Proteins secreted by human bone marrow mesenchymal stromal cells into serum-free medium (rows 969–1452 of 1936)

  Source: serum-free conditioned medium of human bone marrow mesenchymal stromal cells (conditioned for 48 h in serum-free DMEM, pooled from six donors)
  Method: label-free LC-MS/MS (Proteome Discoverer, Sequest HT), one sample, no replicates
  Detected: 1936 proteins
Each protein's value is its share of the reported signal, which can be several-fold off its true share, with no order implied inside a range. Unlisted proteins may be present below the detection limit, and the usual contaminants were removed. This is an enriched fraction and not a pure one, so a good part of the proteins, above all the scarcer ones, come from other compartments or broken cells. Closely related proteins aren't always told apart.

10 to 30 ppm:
symbol,accession,known location
ASNS,P08243,
BLMH,Q13867,cytoplasm and cytoplasmic granule
CAVIN3,Q969G5,cytoplasm and membrane
CD99,P14209,membrane
CES1,P23141,endoplasmic reticulum and cytoplasm
CHST14,Q8NCH0,Golgi
CNTN1,Q12860,cell membrane
COPS2,P61201,cytoplasm and nucleus
CTSK,P43235,lysosome and secreted
DENR,O43583,cytoplasm
EFHD2,Q96C19,membrane raft
EHD1,Q9H4M9,recycling endosome membrane and early endosome membrane
ENO2,P09104,cytoplasm and cell membrane
ESYT1,Q9BSJ8,endoplasmic reticulum and cell membrane
FUT11,Q495W5,endoplasmic reticulum
GALNT7,Q86SF2,Golgi
GCNT1,Q02742,Golgi
GORASP2,Q9H8Y8,Golgi and endoplasmic reticulum
HIP1,O00291,cytoplasm and nucleus
KTN1,Q86UP2,endoplasmic reticulum
LRPAP1,P30533,rough endoplasmic reticulum lumen and endoplasmic reticulum
LRSAM1,Q6UWE0,cytoplasm
NAGA,P17050,lysosome
NCAM1,P13591,cell membrane and secreted
NOTCH3,Q9UM47,cell membrane and nucleus
OAF,Q86UD1,
PCMT1,P22061,cytoplasm and cytosol
PGM1,P36871,cytoplasm
PICALM,Q13492,cell membrane and membrane
PRMT1,Q99873,nucleus and nucleoplasm
PTPA,Q15257,cytoplasm and nucleus
RAI14,Q9P0K7,cytoplasm and cytoskeleton
RHOA,P61586,cell membrane and cytoplasm
ROCK2,O75116,cytoplasm and cell membrane
RPE,Q96AT9,
RPL7A,P62424,cytoplasm
RPSA,P08865,cell membrane and cytoplasm
RTN4,Q9NQC3,endoplasmic reticulum and cell membrane
SEC23A,Q15436,cytoplasmic vesicle and copii-coated vesicle membrane
TARS1,P26639,cytoplasm
TGFBR3,Q03167,cell membrane and secreted
TRIM28,Q13263,nucleus
TRIOBP,Q9H2D6,nucleus and cytoplasm
UCHL3,P15374,cytoplasm
VAT1,Q99536,cytoplasm and mitochondrion

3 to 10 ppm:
gene,protein id,known location
ABRACL,Q9P1F3,
ACOT7,O00154,cytoplasm and cytosol
ADAM15,Q13444,endomembrane system and cell junction
ADAM17,P78536,cell membrane
ADAMTS12,P58397,secreted and extracellular space
ADD1,P35611,cytoplasm and cytoskeleton
ADIRF,Q15847,nucleus
ADSL,P30566,
AGA,P20933,lysosome
AHSA1,O95433,cytoplasm and cytosol
AIFM1,O95831,mitochondrion and cytoplasm
AK3,Q9UIJ7,mitochondrion
AKR1C3,P42330,cytoplasm
AMIGO2,Q86SJ2,cell membrane and nucleus
ANTXR1,Q9H6X2,cell membrane and cell projection
AP2M1,Q96CW1,cell membrane and membrane
ARF1,P84077,Golgi and synapse
ARL3,P36405,Golgi and cytoplasm
ARPC1A,Q92747,cytoplasm and cytoskeleton
ASPH,Q12797,endoplasmic reticulum and sarcoplasmic reticulum membrane
ATP1A1,P05023,cell membrane and basolateral cell membrane
ATP2B4,P23634,cell membrane and cell projection
ATP6V1A,P38606,cytoplasm and cytosol
BAG3,O95817,nucleus and cytoplasm
BANF1,O75531,nucleus and chromosome
BHMT,Q93088,cytoplasm and cytosol
BLVRA,P53004,cytoplasm and cytosol
BROX,Q5VW32,nucleus
BTN2A1,Q7KYR7,membrane
C11orf54,Q9H0W9,nucleus and cytoplasm
C11orf68,Q9H3H3,
C1QBP,Q07021,mitochondrion and nucleus
C1QTNF5,Q9BXJ0,secreted
CAB39,Q9Y376,cytoplasm
CACNA2D1,P54289,membrane and cell membrane
CADM1,Q9BY67,cell membrane and synapse
CANX,P27824,endoplasmic reticulum and mitochondrion
CAPZA2,P47755,
CASP3,P42574,cytoplasm
CBSL,P0DN79,
CBX3,Q13185,nucleus
CCDC124,Q96CT7,cytoplasm and cytoskeleton
CCN3,P48745,secreted and cytoplasm
CCN4,O95388,secreted
CCN5,O76076,secreted
CD14,P08571,cell membrane and secreted
CGREF1,Q99674,secreted
CHD7,Q9P2D1,nucleus and nucleolus
CHID1,Q9BWS9,secreted and lysosome
CHORDC1,Q9UHD1,
CHPF,Q8IZ52,Golgi and cytoplasm
CHST11,Q9NPF2,Golgi
CKAP4,Q07065,endoplasmic reticulum and cell membrane
CLIP1,P30622,cytoplasm and cytoskeleton
CMBL,Q96DG6,cytoplasm and cytosol
CNBP,P62633,nucleus and cytoplasm
CNN1,P51911,
CNPY3,Q9BT09,endoplasmic reticulum
COPB1,P53618,cytoplasm and Golgi
COPS3,Q9UNS2,cytoplasm and nucleus
COPS4,Q9BT78,cytoplasm and nucleus
COPS5,Q92905,cytoplasm and cytosol
COPS6,Q7L5N1,nucleus and cytoplasm
CPNE9,Q8IYJ1,
CS,O75390,mitochondrion
CTNNA1,P35221,cytoplasm and cytoskeleton
CTSC,P53634,lysosome
CUL1,Q13616,
CYGB,Q8WWM9,cytoplasm and nucleus
DBNL,Q9UJU6,cytoplasm and cytoskeleton
DCBLD1,Q8N8Z6,membrane
DCBLD2,Q96PD2,membrane
DCTD,P32321,
DDX1,Q92499,nucleus and cytoplasm
DDX17,Q92841,nucleus and nucleolus
DDX6,P26196,cytoplasm and p-body
DEK,P35659,nucleus
DFFA,O00273,cytoplasm
DHX15,O43143,nucleus and nucleolus
DIABLO,Q9NR28,mitochondrion and cytoplasm
DNM2,P50570,cytoplasm and cytoskeleton
DNPEP,Q9ULA0,cytoplasm
DPP7,Q9UHL4,lysosome and cytoplasmic vesicle
DUT,P33316,nucleus and mitochondrion
DYNC1I2,Q13409,cytoplasm and cytoskeleton
DYNLL2,Q96FJ2,cytoplasm and cytoskeleton
ECH1,Q13011,mitochondrion and peroxisome
EHD3,Q9NZN3,recycling endosome membrane and cell membrane
EIF1AY,O14602,cytoplasm
EIF2S1,P05198,cytoplasm and stress granule
EIF3D,O15371,cytoplasm
EIF4A2,Q14240,
EIF4H,Q15056,cytoplasm and perinuclear region
EIF6,P56537,cytoplasm and nucleus
ELAVL1,Q15717,cytoplasm and nucleus
ELOB,Q15370,nucleus
ELOC,Q15369,nucleus
EMILIN2,Q9BXX0,secreted and extracellular space
EML4,Q9HC35,cytoplasm and cytoskeleton
ENDOD1,O94919,secreted
ENG,P17813,cell membrane
ENSEMBL:ENSBTAP00000011227,ENSEMBL:ENSBTAP00000011227,
ENSEMBL:ENSBTAP00000025008,ENSEMBL:ENSBTAP00000025008,
EPS15L1,Q9UBC2,cell membrane and nucleus
ERAP1,Q9NZ08,endoplasmic reticulum
ERAP2,Q6P179,endoplasmic reticulum
ERO1A,Q96HE7,endoplasmic reticulum and Golgi
ESAM,Q96AP7,cell junction and adherens junction
ESM1,Q9NQ30,secreted
ETF1,P62495,cytoplasm
ETFB,P38117,mitochondrion
FAHD1,Q6P587,mitochondrion and cytoplasm
FAM114A1,Q8IWE2,cytoplasm
FAM20B,O75063,Golgi
FASN,P49327,cytoplasm and melanosome
FBLN2,P98095,secreted and extracellular space
FDPS,P14324,cytoplasm
FGF5,P12034,secreted
FHL1,Q13642,cytoplasm and nucleus
FKBP14,Q9NWM8,endoplasmic reticulum
FLRT2,O43155,cell membrane and endoplasmic reticulum
FUBP1,Q96AE4,nucleus
FUCA1,P04066,lysosome
FURIN,P09958,Golgi and cell membrane
FUS,P35637,nucleus
FYCO1,Q9BQS8,cytoplasmic vesicle and autophagosome
GAA,P10253,lysosome
GALM,Q96C23,cytoplasm
GALNT1,Q10472,Golgi and secreted
GASK1B,Q6UWH4,Golgi
GFUS,Q13630,
GLRX3,O76003,cytoplasm and cytosol
GLUL,P15104,cytoplasm and cytosol
GMPR2,Q9P2T1,
GNAI2,P04899,cytoplasm and cytoskeleton
GNB1,P62873,
GOLGA3,Q08378,cytoplasm and Golgi
GPS1,Q13098,cytoplasm and nucleus
GREM2,Q9H772,secreted
GRPEL1,Q9HAV7,mitochondrion
GUSB,P08236,lysosome
H1-0,P07305,nucleus and chromosome
HADH,Q16836,mitochondrion
HADHB,P55084,mitochondrion and endoplasmic reticulum
HDGFL3,Q9Y3E1,nucleus
HEBP1,Q9NRV9,cytoplasm
HEG1,Q9ULI3,cell membrane and cell junction
HGF,P14210,
HGS,O14964,cytoplasm and early endosome membrane
HIBADH,P31937,mitochondrion
HLA-B,P01889,cell membrane and endoplasmic reticulum
HMGB3,O15347,nucleus and chromosome
HMGN1,P05114,nucleus and cytoplasm
HNRNPAB,Q99729,nucleus and cytoplasm
HNRNPDL,O14979,nucleus and cytoplasm
HNRNPF,P52597,nucleus and nucleoplasm
HNRNPH3,P31942,nucleus
HNRNPL,P14866,nucleus and nucleoplasm
HNRNPR,O43390,nucleus and microsome
HSBP1,O75506,nucleus
HSPBP1,Q9NZL4,
HSPH1,Q92598,cytoplasm
HTRA3,P83110,secreted
HYI,Q5T013,
IDE,P14735,cytoplasm and cytosol
IFI16,Q16666,nucleus and cytoplasm
IFT25,Q9Y547,cell projection and cilium
IGSF8,Q969P0,cell membrane
IL6,P05231,secreted
IMPA1,P29218,cytoplasm
IPO5,O00410,cytoplasm and nucleus
ITGAV,P06756,cell membrane and cell junction
ITGB5,P18084,cell membrane
JAM3,Q9BX67,cell membrane and cell junction
JMJD8,Q96S16,endoplasmic reticulum and cytoplasm
JPT2,Q9H910,cytoplasm and nucleus
KARS1,Q15046,cytoplasm and cytosol
KHDRBS1,Q07666,nucleus and cytoplasm
KHSRP,Q92945,nucleus and cytoplasm
KIF5B,P33176,cytoplasm and cytoskeleton
KIRREL1,Q96J84,cell membrane
KITLG,P21583,cell membrane and cytoplasm
LACTB2,Q53H82,mitochondrion
LRP11,Q86VZ4,membrane
LRRC15,Q8TF66,cell membrane
LRRFIP1,Q32MZ4,nucleus and cytoplasm
LRRFIP2,Q9Y608,
LSAMP,Q13449,cell membrane
LSM1,O15116,cytoplasm and p-body
LSM3,P62310,nucleus
LSM4,Q9Y4Z0,nucleus
LSM7,Q9UK45,nucleus
LSM8,O95777,nucleus
LTBP4,Q8N2S1,secreted and extracellular space
LXN,Q9BS40,cytoplasm
LZIC,Q8WZA0,
MANBA,O00462,lysosome
MAP2K1,Q02750,cytoplasm and cytoskeleton
MAPRE2,Q15555,cytoplasm and cytoskeleton
MAPRE3,Q9UPY8,cytoplasm and cytoskeleton
MAT2B,Q9NZL9,
MEI4,A8MW99,chromosome
MESD,Q14696,endoplasmic reticulum
MGAT5,Q09328,Golgi and secreted
MIX23,Q4VC31,
MSRA,Q9UJ68,mitochondrion and cytoplasm
MTAP,Q13126,cytoplasm and nucleus
MYH10,P35580,cell projection and lamellipodium
MYL9,P24844,cytoplasm and cytoskeleton
MYLK,Q15746,cytoplasm and cell projection
NACA,Q13765,cytoplasm and nucleus
NAMPT,P43490,nucleus and cytoplasm
NANS,Q9NR45,
NAP1L4,Q99733,nucleus and cytoplasm
NARS1,O43776,cytoplasm
NCOA5,Q9HCD5,nucleus
NHERF1,O14745,cytoplasm and apical cell membrane
NIF3L1,Q9GZT8,cytoplasm and nucleus
NPTX1,Q15818,secreted and cytoplasmic vesicle
NRBP1,Q9UHY1,cytoplasm and cell cortex
NTNG1,Q9Y2I2,cell membrane
OLA1,Q9NTK5,cytoplasm and nucleus
OLFML1,Q6UWY5,secreted
OSMR,Q99650,membrane
OXCT1,P55809,mitochondrion
PA2G4,Q9UQ80,cytoplasm and nucleus
PABPC4,Q13310,cytoplasm
PACSIN2,Q9UNF0,cytoplasm and cytoskeleton
PAFAH1B2,P68402,cytoplasm
PAK2,Q13177,cytoplasm and nucleus
PALLD,Q8WX93,cytoplasm and cytoskeleton
PAPPA2,Q9BXP8,secreted
PARP1,P09874,chromosome and nucleus
PAWR,Q96IZ0,cytoplasm and nucleus
PCBD1,P61457,cytoplasm and nucleus
PCDH10,Q9P2E7,cell membrane
PCDHGA11,Q9Y5H2,cell membrane
PCDHGA12,O60330,cell membrane
PCNP,Q8WW12,nucleus
PDCD1LG2,Q9BQ51,secreted and endomembrane system
PDCD6,O75340,endoplasmic reticulum and cytoplasmic vesicle
PDGFRL,Q15198,secreted
PDLIM2,Q96JY6,cytoplasm and nucleus
PDLIM4,P50479,cytoplasm and cytoskeleton
PDXK,O00764,cytoplasm and cytosol
PFDN2,Q9UHV9,nucleus and cytoplasm
PFDN4,Q9NQP4,nucleus and cytoplasm
PFDN5,Q99471,nucleus and cytoplasm
PFDN6,O15212,
PGF,P49763,secreted
PGM3,O95394,
PGRMC1,O00264,microsome membrane and smooth endoplasmic reticulum membrane
PHGDH,O43175,
PIN1,Q13526,nucleus and cytoplasm
PIN4,Q9Y237,nucleus and nucleolus
PITHD1,Q9GZP4,cytoplasm
PLAT,P00750,secreted and extracellular space
PLEK,P08567,
POGLUT3,Q7Z4H8,endoplasmic reticulum
PPA1,Q15181,cytoplasm
PPIF,P30405,mitochondrion
PPIL1,Q9Y3C6,nucleus
PPIL3,Q9H2H8,
PPM1F,P49593,
PPM1G,O15355,cytoplasm and membrane
PPP1R12A,O14974,cytoplasm and cytoskeleton
PPP2CA,P67775,cytoplasm and nucleus
PPP3CA,Q08209,cytoplasm and cell membrane
PSG5,Q15238,secreted
PSMC1,P62191,cytoplasm and nucleus
PSMC3,P17980,cytoplasm and nucleus
PSMC4,P43686,cytoplasm and nucleus
PSMC6,P62333,cytoplasm and nucleus
PSMD1,Q99460,
PSME3,P61289,nucleus and cytoplasm
PTPN11,Q06124,cytoplasm and nucleus
PTPRF,P10586,membrane
PTPRM,P28827,cell membrane
PYCARD,Q9ULZ3,cytoplasm and inflammasome
RAB1A,P62820,Golgi and endoplasmic reticulum
RAB1B,Q9H0U4,cytoplasm and membrane
RAB23,Q9ULC3,cell membrane and cytoplasm
RABIF,P47224,
RANGAP1,P46060,cytoplasm and nucleus
RAP1GDS1,P52306,cytoplasm and cytosol
RARRES2,Q99969,secreted
RBBP7,Q16576,nucleus
RBBP9,O75884,
RCN2,Q14257,endoplasmic reticulum
ROBO1,Q9Y6N7,cell membrane and cell projection
ROCK1,Q13464,cytoplasm and cytoskeleton
RPL23A,P62750,cytoplasm and nucleus
RPL27,P61353,cytoplasm and cytosol
RPL3,P39023,nucleus and nucleolus
RPL34,P49207,cytoplasm and cytosol
RPL4,P36578,cytoplasm
RPL6,Q02878,cytoplasm and cytosol
RPRD1B,Q9NQG5,nucleus
RPS11,P62280,cytoplasm and nucleus
RPS15A,P62244,cytoplasm and nucleus
RPS18,P62269,cytoplasm
RPS19,P39019,cytoplasm and nucleus
RPS2,P15880,cytoplasm and nucleus
RPS3A,P61247,cytoplasm and nucleus
RPS6,P62753,cytoplasm and nucleus
RPS7,P62081,cytoplasm and cytoskeleton
RPS8,P62241,cytoplasm and membrane
RPS9,P46781,cytoplasm and nucleus
RTRAF,Q9Y224,nucleus and cytoplasm
RUVBL2,Q9Y230,nucleus and nucleoplasm
SARS1,P49591,cytoplasm and nucleus
SCG5,P05408,secreted
SDCBP,O00560,cell junction and focal adhesion
SDF2,Q99470,secreted
SEC22B,O75396,endoplasmic reticulum and Golgi
SECTM1,Q8WVN6,cell membrane and secreted
SEMA3C,Q99985,secreted
SERBP1,Q8NC51,cytoplasm and nucleus
SERF2,P84101,
SERPINA3,P01011,secreted
SERPINB7,O75635,cytoplasm
SERPINB8,P50452,cytoplasm
SF1,Q15637,nucleus
SGCE,O43556,cell membrane and sarcolemma
SIRPB1,Q5TFQ8,membrane
SLIT2,O94813,secreted
SLIT3,O75094,secreted
SMARCC2,Q8TAQ2,nucleus
SMS,P52788,
SNRNP70,P08621,nucleus and nucleoplasm
SNRPC,P09234,nucleus
SNX12,Q9UMY4,membrane
SNX3,O60493,early endosome and cytoplasmic vesicle
SOD2,P04179,mitochondrion
SORD,Q00796,mitochondrion and cell projection
SPATS2L,Q9NUQ6,cytoplasm and nucleus
SPON1,Q9HCB6,secreted and extracellular space
SRI,P30626,cytoplasm and sarcoplasmic reticulum membrane
SRP9,P49458,cytoplasm
SRSF1,Q07955,cytoplasm and nucleus
SRSF2,Q01130,nucleus and nucleoplasm
SSB,P05455,nucleus
STC1,P52823,secreted
STX12,Q86Y82,endosome membrane and Golgi
SULF1,Q8IWU6,endoplasmic reticulum and Golgi
SULF2,Q8IWU5,endoplasmic reticulum and Golgi
SUPT16H,Q9Y5B9,nucleus and chromosome
SYNM,O15061,cytoplasm and cytoskeleton
SYNPO2,Q9UMS6,nucleus and cytoplasm
TARDBP,Q13148,nucleus and cytoplasm
TBL1XR1,Q9BZK7,nucleus
TCEA1,P23193,nucleus
TCEAL3,Q969E4,nucleus
TFG,Q92734,endoplasmic reticulum
THBS4,P35443,endoplasmic reticulum and sarcoplasmic reticulum
THSD4,Q6ZMP0,secreted and extracellular space
TIA1,P31483,nucleus and cytoplasm
TIMP3,P35625,secreted and extracellular space
TMPO,P42167,nucleus and cytoplasm
TNFRSF1A,P19438,cell membrane and Golgi
TNPO1,Q92973,cytoplasm and nucleus
TOLLIP,Q9H0E2,cytoplasm and endosome
TOR1B,O14657,endoplasmic reticulum and nucleus
TP53BP1,Q12888,nucleus and chromosome
TPR,P12270,nucleus and nuclear pore complex
TRIM25,Q14258,cytoplasm and stress granule
TRIO,O75962,cytoplasm and cell projection
TSNAX,Q99598,cytoplasm and perinuclear region
TUBA1C,Q9BQE3,cytoplasm and cytoskeleton
TUBB2A,Q13885,cytoplasm and cytoskeleton
TUBB3,Q13509,cytoplasm and cytoskeleton
TXN2,Q99757,mitochondrion
TXNDC15,Q96J42,cell projection and cilium membrane
U2AF2,P26368,nucleus
UAP1,Q16222,cytoplasm and cytosol
UBA3,Q8TBC4,
UBAP2L,Q14157,nucleus and chromosome
UBE2K,P61086,cytoplasm
UBLCP1,Q8WVY7,nucleus
UBXN1,Q04323,cytoplasm
UFC1,Q9Y3C8,
UROD,P06132,cytoplasm and cytosol
USO1,O60763,cytoplasm and cytosol
UTRN,P46939,postsynaptic cell membrane and cytoplasm
VPS26A,O75436,cytoplasm and endosome membrane
VPS29,Q9UBQ0,cytoplasm and membrane
VTA1,Q9NP79,cytoplasm and endosome membrane
WASF2,Q9Y6W5,cytoplasm and cytoskeleton
WFDC1,Q9HC57,secreted
XYLT2,Q9H1B5,Golgi and secreted
YKT6,O15498,cytoplasm and cytosol
ZC3H15,Q8WU90,cytoplasm and nucleus
ZNF207,O43670,nucleus and chromosome

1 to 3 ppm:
gene name,protein id,known location
ADAMTS5,Q9UNA0,secreted and extracellular space
APIP,Q96GX9,cytoplasm
ASL,P04424,
BCAP31,P51572,endoplasmic reticulum
CASK,O14936,nucleus and cytoplasm
CHSY3,Q70JA7,Golgi
COL8A2,P25067,secreted and extracellular space
COL9A1,P20849,secreted and extracellular space
CPNE1,Q99829,nucleus and cytoplasm
CPSF6,Q16630,nucleus and nucleoplasm
CRELD2,Q6UXH1,endoplasmic reticulum
EIF2A,Q9BY44,
EIF3H,O15372,cytoplasm
ENY2,Q9NPA8,nucleus and nucleoplasm
ESD,P10768,cytoplasm and cytoplasmic vesicle
FHL3,Q13643,nucleus and cytoplasm
IDUA,P35475,lysosome
IST1,P53990,cytoplasmic vesicle and cytoplasm
KAZALD1,Q96I82,secreted and extracellular space
MAPK3,P27361,cytoplasm and nucleus
MAVS,Q7Z434,mitochondrion and peroxisome
MCRIP1,C9JLW8,nucleus and cytoplasm
MOCS2,O96033,cytoplasm and cytosol
NUDT21,O43809,nucleus and cytoplasm
P4HA2,O15460,endoplasmic reticulum
PCSK9,Q8NBP7,cytoplasm and secreted
PLCB3,Q01970,cytoplasm and membrane
POMK,Q9H5K3,endoplasmic reticulum
PSMD7,P51665,
RARS1,P54136,cytoplasm and cytosol
RCC2,Q9P258,nucleus and nucleolus
RPL11,P62913,nucleus and nucleolus
RPS17,P08708,cytoplasm and nucleus
RPS20,P60866,cytoplasm
RPS4X,P62701,cytoplasm and nucleus
SBDS,Q9Y3A5,cytoplasm and nucleus
SCRN1,Q12765,cytoplasm
SF3A3,Q12874,nucleus
SF3B3,Q15393,nucleus
SGTA,O43765,cytoplasm and nucleus
SRRM2,Q9UQ35,nucleus
TCERG1,O14776,nucleus
TRIP10,Q15642,cytoplasm and cytoskeleton
UGDH,O60701,
VWA5A,O00534,
XPNPEP1,Q9NQW7,cytoplasm and cytosol